Seryl-isoleucine

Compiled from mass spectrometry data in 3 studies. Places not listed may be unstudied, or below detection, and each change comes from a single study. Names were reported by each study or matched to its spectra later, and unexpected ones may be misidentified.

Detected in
  cultured cells (Eggerthella lenta) — 1 study
  cultured cells (Fusobacterium nucleatum) — 1 study
  feces (Homo sapiens) — 1 study
  cultured cells (Veillonella parvula) — 1 study
  feces (microbial community with Homo sapiens) — 1 study

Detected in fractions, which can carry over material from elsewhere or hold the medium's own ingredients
  cultured cells, culture medium (Veillonella parvula) — 1 study

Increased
  feces of infants and young children | age 6 months vs birth | 2-fold (n=40)
  feces of infants and young children | age 24 months vs birth | 1.5-fold (n=40)

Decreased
  anaerobic liquid cultures of Eggerthella lenta (cells and medium) | 48 h vs 6 h of growth in CHG-R medium | 1.6-fold (n=3)